SUGP2 (SURP and G-patch domain containing 2), Sus scrofa

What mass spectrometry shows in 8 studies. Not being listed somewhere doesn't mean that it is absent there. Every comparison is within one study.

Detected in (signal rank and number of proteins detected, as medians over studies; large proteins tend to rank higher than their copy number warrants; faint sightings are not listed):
granulosa cells	rank 260 of 3700 (2 studies, 140 to 380)
caudate nucleus	rank 1900 of 5100 (1 study)
endometrium	rank 2400 of 5100 (1 study)
pancreatic ductal organoids	rank 3200 of 8300 (1 study)
cerebral cortex	rank 3000 of 4600 (1 study)
longissimus dorsi muscle	rank 3200 of 5100 (1 study)
right ventricle	rank 3400 of 5000 (1 study)
left atrium	rank 3400 of 5200 (1 study)
left ventricle	rank 3500 of 5000 (1 study)
pancreas	rank 4100 of 6900 (1 study)